**Copper chaperone (Os08g0205400), Oryza sativa**

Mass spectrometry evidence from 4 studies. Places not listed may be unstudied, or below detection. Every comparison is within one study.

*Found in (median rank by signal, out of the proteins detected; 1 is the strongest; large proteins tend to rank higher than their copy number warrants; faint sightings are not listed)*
  seedling; rank 1100 of 4200 (1 study)
  leaf; rank 1500 of 7800 (3 studies, 1100 to 3000)
  seed; rank 1400 of 6000 (1 study)